IDI2 Isopentenyl-diphosphate delta-isomerase 2 in Homo sapiens

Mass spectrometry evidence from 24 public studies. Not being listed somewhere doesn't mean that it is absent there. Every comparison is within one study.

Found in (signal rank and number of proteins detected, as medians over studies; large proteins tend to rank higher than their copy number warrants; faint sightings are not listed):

- soleus muscle — #230 of 4700 (2 studies, 180 to 280)
- skeletal muscle — #430 of 2000 (16 studies, middle half 340 to 700)
- type 1 skeletal muscle fibers — #460 of 1900 (1 study)
- muscle-tendon tissue — #790 of 3000 (1 study)
- skeletal muscle fibers — #880 of 2400 (5 studies, 260 to 1200)
- type 2 skeletal muscle fibers — #970 of 1900 (1 study)

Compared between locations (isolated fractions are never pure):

- Homo sapiens skeletal muscle; type II vs type I fibers, before training: 4.3× lower (n=12)
- Homo sapiens skeletal muscle; type II vs type I fibers, before training: 3.9× lower (n=12)
- Homo sapiens skeletal muscle fibers; fast-twitch vs slow-twitch fibers, before training: 4.7× lower (n=5)
- Homo sapiens; type 2 vs type 1 fibres, before training: 2.4× lower (n=5)